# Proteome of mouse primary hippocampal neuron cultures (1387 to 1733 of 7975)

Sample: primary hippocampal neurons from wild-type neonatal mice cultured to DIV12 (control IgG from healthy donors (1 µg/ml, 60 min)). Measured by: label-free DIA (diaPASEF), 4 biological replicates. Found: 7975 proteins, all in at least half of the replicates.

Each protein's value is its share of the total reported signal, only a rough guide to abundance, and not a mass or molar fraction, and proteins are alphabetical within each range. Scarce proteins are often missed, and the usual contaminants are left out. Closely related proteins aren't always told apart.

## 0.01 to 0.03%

| Gene | Protein |
| --- | --- |
| 2410002F23Rik | RIKEN cDNA 2410002F23 gene |
| Aatk | Serine/threonine-protein kinase LMTK1 |
| Abce1 | ATP-binding cassette sub-family E member 1 |
| Abcf1 | ATP-binding cassette sub-family F member 1 |
| Abhd4 | (Lyso)-N-acylphosphatidylethanolamine lipase |
| Acot2 | Acyl-coenzyme A thioesterase 2, mitochondrial |
| Acp1 | Low molecular weight phosphotyrosine protein phosphatase |
| Acp2 | Lysosomal acid phosphatase |
| Acsl3 | Fatty acid CoA ligase Acsl3 |
| Acss2 | Acetyl-coenzyme A synthetase, cytoplasmic |
| Actn2 | Alpha-actinin-2 |
| Adam22 | Disintegrin and metalloproteinase domain-containing protein 22 |
| Adam23 | Disintegrin and metalloproteinase domain-containing protein 23 |
| Adprh | ADP-ribosylhydrolase ARH1 |
| Adsl | Adenylosuccinate lyase |
| Agap3 | Arf-GAP with GTPase, ANK repeat and PH domain-containing protein 3 |
| Agfg2 | Arf-GAP domain and FG repeat-containing protein 2 |
| Agl | Glycogen debranching enzyme |
| Ahsa1 | Activator of 90 kDa heat shock protein ATPase homolog 1 |
| Aifm1 | Apoptosis-inducing factor 1, mitochondrial |
| Aimp1 | Aminoacyl tRNA synthase complex-interacting multifunctional protein 1 |
| Akr1b10 | Aldo-keto reductase family 1, member B10 (aldose reductase) |
| Aldh1l2 | Mitochondrial 10-formyltetrahydrofolate dehydrogenase |
| Aldh4a1 | Delta-1-pyrroline-5-carboxylate dehydrogenase, mitochondrial |
| Ankfy1 | Rabankyrin-5 |
| Anks1b | Ankyrin repeat and sterile alpha motif domain-containing protein 1B |
| Api5 | Apoptosis inhibitor 5 |
| Appl1 | DCC-interacting protein 13-alpha |
| Arf4 | ADP-ribosylation factor 4 |
| Arfgef3 | Brefeldin A-inhibited guanine nucleotide-exchange protein 3 |
| Arhgap35 | Rho GTPase-activating protein 35 |
| Armc1 | Armadillo repeat-containing protein 1 |
| Armc10 | Armadillo repeat-containing protein 10 |
| Astn1 | Astrotactin-1 |
| Atad1 | Outer mitochondrial transmembrane helix translocase |
| Atox1 | Copper transport protein ATOX1 |
| Atp5pf | ATP synthase peripheral stalk subunit F6, mitochondrial |
| Bag6 | Large proline-rich protein BAG6 |
| Banf1 | Barrier-to-autointegration factor |
| Bcap31 | B-cell receptor-associated protein 31 |
| Brsk1 | Serine/threonine-protein kinase BRSK1 |
| Btf3 | Transcription factor BTF3 |
| Bzw1 | eIF5-mimic protein 2 |
| C2cd2l | Phospholipid transfer protein C2CD2L |
| Cadm1 | Cell adhesion molecule 1 |
| Cadm2 | Cell adhesion molecule 2 |
| Camk1d | Calcium/calmodulin-dependent protein kinase type 1D |
| Camkk2 | Calcium/calmodulin-dependent protein kinase kinase 2 |
| Camsap2 | Calmodulin-regulated spectrin-associated protein 2 |
| Cap2 | Adenylyl cyclase-associated protein 2 |
| Caprin1 | Caprin-1 |
| Cars1 | Cysteine--tRNA ligase, cytoplasmic |
| Casp3 | Caspase-3 |
| Cbx3 | Chromobox protein homolog 3 |
| Ccar2 | Cell cycle and apoptosis regulator protein 2 |
| Ccdc47 | PAT complex subunit CCDC47 |
| Cd99l2 | CD99 antigen-like protein 2 |
| Cenpv | Centromere protein V |
| Cep170 | Centrosomal protein of 170 kDa |
| Chmp4b | Charged multivesicular body protein 4b |
| Chmp5 | Charged multivesicular body protein 5 |
| Clu | Clusterin |
| Cnbp | CCHC-type zinc finger nucleic acid binding protein |
| Cnn3 | Calponin-3 |
| Cnot1 | CCR4-NOT transcription complex subunit 1 |
| Cnp | 2',3'-cyclic-nucleotide 3'-phosphodiesterase |
| Cnr1 | Cannabinoid receptor 1 |
| Cntfr | Ciliary neurotrophic factor receptor subunit alpha |
| Cog2 | Conserved oligomeric Golgi complex subunit 2 |
| Commd9 | COMM domain-containing protein 9 |
| Cplx1 | Complexin-1 |
| Cpne1 | Copine-1 |
| Cpne7 | Copine-7 |
| Cpt1a | Carnitine O-palmitoyltransferase 1, liver isoform |
| Crat | Carnitine O-acetyltransferase |
| Crkl | Crk-like protein |
| Csk | Tyrosine-protein kinase CSK |
| Csnk1e | Casein kinase I isoform epsilon |
| Csnk1g1 | Casein kinase I isoform gamma-1 |
| Csnk2a2 | Casein kinase II subunit alpha' |
| Ctbp1 | C-terminal-binding protein 1 |
| Ctnnbl1 | Beta-catenin-like protein 1 |
| Cttnbp2 | Cortactin-binding protein 2 |
| Cul2 | Cullin-2 |
| Cx3cl1 | Fractalkine |
| Cyb5r1 | NADH-cytochrome b5 reductase 1 |
| Cyp46a1 | Cholesterol 24-hydroxylase |
| Dap3 | Small ribosomal subunit protein mS29 |
| Dazap1 | DAZ-associated protein 1 |
| Ddx46 | Probable ATP-dependent RNA helicase DDX46 |
| Dhrs7b | Dehydrogenase/reductase SDR family member 7B |
| Dhx15 | ATP-dependent RNA helicase DHX15 |
| Dlg2 | Disks large homolog 2 |
| Dlg3 | Disks large homolog 3 |
| Dlg4 | Disks large homolog 4 |
| Dmtn | Dematin |
| Dnaja4 | DnaJ homolog subfamily A member 4 |
| Dnajc11 | DnaJ homolog subfamily C member 11 |
| Dnajc5 | DnaJ homolog subfamily C member 5 |
| Dusp3 | Dual specificity protein phosphatase 3 |
| Dync1i1 | Cytoplasmic dynein 1 intermediate chain 1 |
| Eef1e1 | Eukaryotic translation elongation factor 1 epsilon-1 |
| Eftud2 | 116 kDa U5 small nuclear ribonucleoprotein component |
| Eif1 | Eukaryotic translation initiation factor 1 |
| Eif3g | Eukaryotic translation initiation factor 3 subunit G |
| Eif3j1 | Eukaryotic translation initiation factor 3 subunit J-A |
| Eif4a3 | Eukaryotic initiation factor 4A-III |
| Eif4g3 | Eukaryotic translation initiation factor 4 gamma 3 |
| Eipr1 | EARP and GARP complex-interacting protein 1 |
| Emc1 | ER membrane protein complex subunit 1 |
| Eny2 | Transcription and mRNA export factor ENY2 |
| Eps15l1 | Epidermal growth factor receptor substrate 15-like 1 |
| Eri3 | ERI1 exoribonuclease 3 |
| Esd | S-formylglutathione hydrolase |
| Etfdh | Electron transfer flavoprotein-ubiquinone oxidoreductase, mitochondrial |
| Exoc1 | Exocyst complex component 1 |
| Exoc2 | Exocyst complex component 2 |
| Exoc4 | Exocyst complex component 4 |
| Exoc6b | Exocyst complex component 6B |
| Exoc8 | Exocyst complex component 8 |
| Exog | Nuclease EXOG, mitochondrial |
| FAM120A | Constitutive coactivator of PPAR-gamma-like protein 1 |
| Fam171a2 | Protein FAM171A2 |
| Farsa | Phenylalanine--tRNA ligase alpha subunit |
| Fbl | rRNA 2'-O-methyltransferase fibrillarin |
| Fbxo41 | F-box only protein 41 |
| Fhl1 | Four and a half LIM domains protein 1 |
| Fkbp4 | Peptidyl-prolyl cis-trans isomerase FKBP4 |
| Flii | Protein flightless-1 homolog |
| Fxr1 | RNA-binding protein FXR1 |
| G6pdx | Glucose-6-phosphate 1-dehydrogenase X |
| Gabbr2 | Gamma-aminobutyric acid type B receptor subunit 2 |
| Gabra3 | Gamma-aminobutyric acid receptor subunit alpha-3 |
| Gapvd1 | GTPase-activating protein and VPS9 domain-containing protein 1 |
| Gatm | Glycine amidinotransferase, mitochondrial |
| Gba1 | Lysosomal acid glucosylceramidase |
| Gdpd1 | Lysophospholipase D GDPD1 |
| Get1 | Guided entry of tail-anchored proteins factor 1 |
| Gk | Glycerol kinase |
| Gnai3 | Guanine nucleotide-binding protein G(i) subunit alpha-3 |
| Gnl1 | Guanine nucleotide-binding protein-like 1 |
| Gpc1 | Glypican-1 |
| Gps1 | COP9 signalosome complex subunit 1 |
| Gpx4 | Phospholipid hydroperoxide glutathione peroxidase GPX4 |
| Gsk3a | Glycogen synthase kinase-3 alpha |
| Hdac2 | Histone deacetylase 2 |
| Hdac6 | Protein deacetylase HDAC6 |
| Hmgb2 | High mobility group protein B2 |
| Hnrnpul1 | Heterogeneous nuclear ribonucleoprotein U-like protein 1 |
| Hook3 | Protein Hook homolog 3 |
| Hsd17b7 | 3-keto-steroid reductase/17-beta-hydroxysteroid dehydrogenase 7 |
| Hspa13 | Heat shock 70 kDa protein 13 |
| Hspa4l | Heat shock 70 kDa protein 4L |
| Htra1 | Serine protease HTRA1 |
| Kcnq2 | Potassium voltage-gated channel subfamily KQT member 2 |
| Khdrbs3 | KH domain-containing, RNA-binding, signal transduction-associated protein 3 |
| Kif3a | Kinesin-like protein KIF3A |
| Kif3b | Kinesin-like protein KIF3B |
| Kpna3 | Importin subunit alpha-4 |
| Ktn1 | Kinectin |
| Lamp1 | Lysosome-associated membrane glycoprotein 1 |
| Lancl1 | Glutathione S-transferase LANCL1 |
| Larp4 | La-related protein 4 |
| Lgi1 | Leucine-rich glioma-inactivated protein 1 |
| Limd2 | LIM domain-containing protein 2 |
| Lin7b | Protein lin-7 homolog B |
| Lnpk | Endoplasmic reticulum junction formation protein lunapark |
| Lpcat3 | Lysophospholipid acyltransferase 5 |
| Lrrc47 | Leucine-rich repeat-containing protein 47 |
| Lsm4 | U6 snRNA-associated Sm-like protein LSm4 |
| Lss | Lanosterol synthase |
| Luc7l2 | Putative RNA-binding protein Luc7-like 2 |
| Mark2 | Serine/threonine-protein kinase MARK2 |
| Mark3 | MAP/microtubule affinity-regulating kinase 3 |
| Mccc2 | Methylcrotonoyl-CoA carboxylase beta chain, mitochondrial |
| Mdm1 | Nuclear protein MDM1 |
| Mecp2 | Methyl-CpG-binding protein 2 |
| Mesd | LRP chaperone MESD |
| Micos10 | MICOS complex subunit Mic10 |
| Mink1 | Misshapen-like kinase 1 |
| Mlec | Malectin |
| Mmgt1 | ER membrane protein complex subunit 5 |
| Mpp7 | MAGUK p55 subfamily member 7 |
| Mrpl12 | Large ribosomal subunit protein bL12m |
| Mrpl15 | Large ribosomal subunit protein uL15m |
| Mrpl38 | Large ribosomal subunit protein mL38 |
| Mrpl39 | Large ribosomal subunit protein mL39 |
| Mrpl46 | Large ribosomal subunit protein mL46 |
| Mrpl51 | Large ribosomal subunit protein mL51 |
| Mrps25 | Small ribosomal subunit protein mS25 |
| Mrps27 | Small ribosomal subunit protein mS27 |
| Mtarc2 | Mitochondrial amidoxime reducing component 2 |
| Mtcl3 | Microtubule cross-linking factor 3 |
| Myo6 | Unconventional myosin-VI |
| Ncs1 | Neuronal calcium sensor 1 |
| Ncstn | Nicastrin |
| Ndufa7 | NADH dehydrogenase [ubiquinone] 1 alpha subcomplex subunit 7 |
| Ndufb1 | NADH dehydrogenase [ubiquinone] 1 beta subcomplex subunit 1 |
| Ndufb11 | NADH dehydrogenase [ubiquinone] 1 beta subcomplex subunit 11, mitochondrial |
| Necap1 | Adaptin ear-binding coat-associated protein 1 |
| Nedd8 | Ubiquitin-like protein NEDD8 |
| Nfu1 | NFU1 iron-sulfur cluster scaffold homolog, mitochondrial |
| Nherf1 | Na(+)/H(+) exchange regulatory cofactor NHE-RF1 |
| Nipsnap3b | Protein NipSnap homolog 3B |
| Nomo1 | BOS complex subunit NOMO1 |
| Nos1 | Nitric oxide synthase 1 |
| Nova2 | RNA-binding protein Nova-2 |
| Nploc4 | Nuclear protein localization protein 4 homolog |
| Nptxr | Neuronal pentraxin receptor |
| Nrxn1 | Neurexin-1 |
| Ntrk3 | NT-3 growth factor receptor |
| Numbl | Numb-like protein |
| Nup85 | Nuclear pore complex protein Nup85 |
| Ociad1 | OCIA domain-containing protein 1 |
| Ogt | UDP-N-acetylglucosamine--peptide N-acetylglucosaminyltransferase 110 kDa subunit |
| Osbp | Oxysterol-binding protein 1 |
| Oxa1l | Mitochondrial inner membrane protein OXA1L |
| Pabpc4 | Polyadenylate-binding protein |
| Pacs2 | Phosphofurin acidic cluster sorting protein 2 |
| Pacsin2 | Protein kinase C and casein kinase substrate in neurons protein 2 |
| Pag1 | Phosphoprotein associated with glycosphingolipid-enriched microdomains 1 |
| Pak2 | Serine/threonine-protein kinase PAK 2 |
| Parp1 | Poly [ADP-ribose] polymerase 1 |
| Pcdhgc3 | Protocadherin gamma C3 |
| Pcmt1 | Protein-L-isoaspartate(D-aspartate) O-methyltransferase |
| Pdcd5 | Programmed cell death protein 5 |
| Pdcd6ip | Programmed cell death 6-interacting protein |
| Pde1b | Dual specificity calcium/calmodulin-dependent 3',5'-cyclic nucleotide phosphodiesterase 1B |
| Pdk3 | [Pyruvate dehydrogenase (acetyl-transferring)] kinase isozyme 3, mitochondrial |
| Pex14 | Peroxisomal membrane protein PEX14 |
| Pfdn4 | Prefoldin subunit 4 |
| Pgs1 | CDP-diacylglycerol--glycerol-3-phosphate 3-phosphatidyltransferase, mitochondrial |
| Pigs | GPI-anchor transamidase component PIGS |
| Pip5k1c | Phosphatidylinositol 4-phosphate 5-kinase type-1 gamma |
| Plce1 | 1-phosphatidylinositol 4,5-bisphosphate phosphodiesterase epsilon-1 |
| Plec | Plectin |
| Plxnb2 | Plexin-B2 |
| Plxnb3 | Plexin-B3 |
| Pmpca | Mitochondrial-processing peptidase subunit alpha |
| Ppme1 | Protein phosphatase methylesterase 1 |
| Ppp1r7 | Protein phosphatase 1 regulatory subunit 7 |
| Ppp2r5b | Serine/threonine-protein phosphatase 2A 56 kDa regulatory subunit beta isoform |
| Praf2 | PRA1 family protein 2 |
| Prmt1 | Protein arginine N-methyltransferase 1 |
| Prpf8 | Pre-mRNA-processing-splicing factor 8 |
| Prpsap2 | Phosphoribosyl pyrophosphate synthase-associated protein 2 |
| Prrt2 | Proline-rich transmembrane protein 2 |
| Psmd14 | 26S proteasome non-ATPase regulatory subunit 14 |
| Psph | Phosphoserine phosphatase |
| Ptcd3 | Small ribosomal subunit protein mS39 |
| Ptges2 | Prostaglandin E synthase 2 |
| Ptk2 | Focal adhesion kinase 1 |
| Ptn | Pleiotrophin |
| Ptpa | Serine/threonine-protein phosphatase 2A activator |
| Ptpra | Receptor-type tyrosine-protein phosphatase alpha |
| Ptrh2 | Peptidyl-tRNA hydrolase 2, mitochondrial |
| Puf60 | Poly(U)-binding-splicing factor PUF60 |
| Q9CYS6 | Uncharacterized protein C2orf72 homolog |
| Rab3b | Ras-related protein Rab-3B |
| Rangap1 | Ran GTPase-activating protein 1 |
| Rap2a | Ras-related protein Rap-2a |
| Rasa3 | Ras GTPase-activating protein 3 |
| Rbm39 | RNA-binding protein 39 |
| Rdh14 | Retinol dehydrogenase 14 |
| Rdx | Radixin |
| Rexo2 | Oligoribonuclease, mitochondrial |
| Rgs7 | Regulator of G-protein signaling 7 |
| Rims1 | Regulating synaptic membrane exocytosis protein 1 |
| Rnf14 | E3 ubiquitin-protein ligase RNF14 |
| Rnmt | mRNA cap guanine-N(7) methyltransferase |
| RO60 | RNA-binding protein Ro60 |
| Rock2 | Rho-associated protein kinase 2 |
| Rpl36a | Large ribosomal subunit protein eL42 |
| Rtn4rl2 | Reticulon-4 receptor-like 2 |
| Sarnp | SAP domain-containing ribonucleoprotein |
| Scamp5 | Secretory carrier-associated membrane protein 5 |
| Sec31a | Protein transport protein Sec31A |
| Sh3bgrl | Adapter Sh3bgrl |
| Sh3gl1 | Endophilin-A2 |
| Shisa6 | Protein shisa-6 |
| Shtn1 | Shootin-1 |
| Slc12a4 | Solute carrier family 12 member 4 |
| Slc12a9 | Solute carrier family 12 member 9 |
| Slc16a1 | Monocarboxylate transporter 1 |
| Slc25a46 | Mitochondrial outer membrane protein SLC25A46 |
| Slc38a3 | Sodium-coupled neutral amino acid transporter 3 |
| Slc7a1 | High affinity cationic amino acid transporter 1 |
| Slc7a8 | Large neutral amino acids transporter small subunit 2 |
| Slirp | SRA stem-loop-interacting RNA-binding protein, mitochondrial |
| Smap1 | Stromal membrane-associated protein 1 |
| Smdt1 | Essential MCU regulator, mitochondrial |
| Sms | Spermine synthase |
| Snap29 | Synaptosomal-associated protein 29 |
| Snrpa1 | U2 small nuclear ribonucleoprotein A' |
| Snx1 | Sorting nexin-1 |
| Snx2 | Sorting nexin-2 |
| Snx27 | Sorting nexin-27 |
| Snx3 | Sorting nexin-3 |
| Spr | Sepiapterin reductase |
| Srp68 | Signal recognition particle subunit SRP68 |
| Srprb | Signal recognition particle receptor subunit beta |
| Srrm1 | Serine/arginine repetitive matrix protein 1 |
| Srrm2 | Serine/arginine repetitive matrix protein 2 |
| Strip1 | Striatin-interacting protein 1 |
| Stub1 | E3 ubiquitin-protein ligase CHIP |
| Suclg2 | Succinate--CoA ligase [GDP-forming] subunit beta, mitochondrial |
| Sumo2 | Small ubiquitin-related modifier 2 |
| SWISS-PROT:P02533 |  |
| Taco1 | Translational activator of cytochrome c oxidase 1 |
| Tars1 | Threonine--tRNA ligase 1, cytoplasmic |
| Tceal5 | Transcription elongation factor A protein-like 5 |
| Tfam | Transcription factor A, mitochondrial |
| Thnsl1 | Threonine synthase-like 1 |
| Thop1 | Thimet oligopeptidase |
| Timm23 | Mitochondrial import inner membrane translocase subunit Tim23 |
| Timm50 | Mitochondrial import inner membrane translocase subunit TIM50 |
| Tm9sf2 | Transmembrane 9 superfamily member 2 |
| Tmco1 | Calcium load-activated calcium channel |
| Tmed2 | Transmembrane emp24 domain-containing protein 2 |
| Tmem33 | Transmembrane protein 33 |
| Tmem43 | Transmembrane protein 43 |
| Tmem65 | Transmembrane protein 65 |
| Tmpo | Lamina-associated polypeptide 2, isoforms alpha/zeta |
| Tmx3 | Protein disulfide-isomerase TMX3 |
| Tomm34 | Mitochondrial import receptor subunit TOM34 |
| Tra2b | Transformer-2 protein homolog beta |
| Trappc5 | Trafficking protein particle complex subunit 5 |
| Twf1 | Twinfilin-1 |
| Txndc9 | Thioredoxin domain-containing protein 9 |
| Ube3a | Ubiquitin-protein ligase E3A |
| Uggt1 | UDP-glucose:glycoprotein glucosyltransferase 1 |
| Uso1 | General vesicular transport factor p115 |
| Usp15 | Ubiquitin carboxyl-terminal hydrolase 15 |
| Usp46 | Ubiquitin carboxyl-terminal hydrolase 46 |
| Vbp1 | Prefoldin subunit 3 |
| Vps25 | Vacuolar protein-sorting-associated protein 25 |
| Vps26a | Vacuolar protein sorting-associated protein 26A |
| Vps35l | VPS35 endosomal protein-sorting factor-like |
| Vps45 | Vacuolar protein sorting-associated protein 45 |
| Vps4a | Vacuolar protein sorting-associated protein 4A |
| Vps50 | Syndetin |
| Vps53 | Vacuolar protein sorting-associated protein 53 homolog |
| Wbp2 | WW domain-binding protein 2 |
| Wdr37 | WD repeat-containing protein 37 |
| Wfs1 | Wolframin |
| Zbtb20 | Zinc finger and BTB domain-containing protein 20 |
| Zmpste24 | CAAX prenyl protease 1 homolog |